**Drosophila melanogaster Dmel\CG34132, Mitochondrial import inner membrane translocase subunit**

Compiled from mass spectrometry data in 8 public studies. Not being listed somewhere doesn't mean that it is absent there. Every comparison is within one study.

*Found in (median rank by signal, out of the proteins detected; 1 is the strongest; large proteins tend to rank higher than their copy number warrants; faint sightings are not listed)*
larva	#1400 of 5100 (2 studies, 1300 to 1400)
flight muscle	#910 of 2200 (1 study)
whole body	#1400 of 4300 (2 studies, 1300 to 1600)
head	#1900 of 5500 (2 studies, 1000 to 2700)
prepupa	#3200 of 6900 (1 study)

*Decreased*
dissected guts of adult male Drosophila melanogaster; P. entomophila infection (6 h) vs uninfected: 1.7× (n=5)
dissected guts of adult female Drosophila melanogaster; P. entomophila infection (16 h) vs uninfected: 2.1× (n=5)
indirect flight muscles of adult Drosophila melanogaster; salm knockdown vs wild type: 1.6× (n=2)

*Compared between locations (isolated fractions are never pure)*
Drosophila melanogaster; jump muscle vs flight muscle: 4.2× lower (n=2)